Metabolites identified in mouse cecal contents after chemogenetic activation of TH enteric neurons

TH-Cre mice received a virus carrying either an activating DREADD, a designer receptor switched on only by a synthetic ligand, or a control construct. The mice were then given the agonist compound 21 (C21) for ten days. Tyrosine hydroxylase (TH) is the rate-limiting enzyme of catecholamine synthesis, so this targets catecholaminergic neurons, including those of the enteric nervous system. Cecal contents were collected at the end and profiled by reversed-phase LC-MS/MS.

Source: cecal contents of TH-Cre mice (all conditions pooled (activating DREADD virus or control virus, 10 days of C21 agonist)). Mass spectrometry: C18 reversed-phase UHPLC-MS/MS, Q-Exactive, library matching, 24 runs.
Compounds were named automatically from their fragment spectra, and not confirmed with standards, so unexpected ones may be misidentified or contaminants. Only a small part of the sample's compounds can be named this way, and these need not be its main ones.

{"metabolite": "Tyrosine", "runs_seen_in": "20/24"}
{"metabolite": "12-Ketolithocholic acid", "runs_seen_in": "19/24"}
{"metabolite": "Phenylalanine", "runs_seen_in": "17/24"}
{"metabolite": "Tryptophan", "runs_seen_in": "10/24"}
{"metabolite": "Glutamic acid", "runs_seen_in": "2/24"}
{"metabolite": "Nicotinic acid", "runs_seen_in": "2/24"}

The aromatic amino acids tyrosine, phenylalanine and tryptophan appear alongside 12-ketolithocholic acid, a secondary bile acid made by gut bacteria.